== Alanine racemase (alr2), Staphylococcus aureus [A0A0H2XI95] ==

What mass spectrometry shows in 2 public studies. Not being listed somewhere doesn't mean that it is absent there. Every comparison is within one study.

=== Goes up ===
growth on bovine serum vs growth on BHI, in Staphylococcus aureus JE2 (MRSA) cultures grown on agar: quantified only in Serum (n=5)
growth in milk vs growth on BHI, in Staphylococcus aureus JE2 (MRSA) cultures grown on agar: quantified only in Milk (n=5)

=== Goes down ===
growth in milk vs growth on bovine serum, in Staphylococcus aureus JE2 (MRSA) cultures grown on agar: 2.4x (n=5)

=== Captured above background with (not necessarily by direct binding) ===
PL10 probe enrichment vs DMSO, in probe-labelled proteins enriched from live Staphylococcus aureus USA300 TnpdxS cells: quantified only in PL10 (n=3)